## NUP85 Nucleoporin NUP85 in Saccharomyces cerevisiae [P46673]

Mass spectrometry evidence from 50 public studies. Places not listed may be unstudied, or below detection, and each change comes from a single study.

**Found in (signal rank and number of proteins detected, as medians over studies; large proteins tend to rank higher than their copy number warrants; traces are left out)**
* cultured cells	no. 1700 of 3700 (44 studies, middle half 1200 to 2100)
* colonies	no. 1500 of 2500 (1 study)
* meiotic cells	no. 1700 of 2600 (1 study)

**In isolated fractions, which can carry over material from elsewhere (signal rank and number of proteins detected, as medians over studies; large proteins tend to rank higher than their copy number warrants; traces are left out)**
* cultured cells, mitochondria	no. 550 of 3000 (1 study)
* cultured cells, ribosomes	no. 470 of 1900 (1 study)
* cultured cells, 6,000 g pellet	no. 760 of 4000 (1 study)
* cultured cells, chromatin	no. 890 of 4600 (1 study)

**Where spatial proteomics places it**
* nuclear envelope	yeast cells

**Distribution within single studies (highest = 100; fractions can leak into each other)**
* fractions of cultured cells: 6,000 g pellet 100, 3,000 g pellet 52, 1,000 g pellet 36, 12,000 g pellet 24, down to 78,000 g pellet 1

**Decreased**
* desiccated and rehydrated soluble fraction vs total lysate, in clarified lysate of Saccharomyces cerevisiae BY4742 cells from log-phase culture: 2.1x (n=3)

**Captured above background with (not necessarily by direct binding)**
* HA-PUB1 mutant N pull-down vs background control pull-down, in anti-HA pull-downs from Saccharomyces cerevisiae cell lysates: 2.1x (n=5)